Title: ABHD12, Lysophosphatidylserine lipase ABHD12, Sus scrofa

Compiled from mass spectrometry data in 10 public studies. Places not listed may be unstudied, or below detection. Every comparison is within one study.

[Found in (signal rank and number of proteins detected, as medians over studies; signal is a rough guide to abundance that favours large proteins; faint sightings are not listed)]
- anterior pituitary cells | no. 1300 of 6400 (1 study)
- pancreatic ductal organoids | no. 2700 of 8300 (1 study)
- cerebral cortex | no. 2000 of 4600 (1 study)
- caudate nucleus | no. 2100 of 5100 (1 study)
- granulosa cells | no. 1900 of 3700 (2 studies, 1200 to 2600)
- pituitary gland | no. 2700 of 6400 (1 study)
- kidney | no. 2300 of 3300 (1 study)
- endometrium | no. 3000 of 5100 (1 study)
- lung | no. 3300 of 6100 (1 study)
- liver | no. 3700 of 5600 (1 study)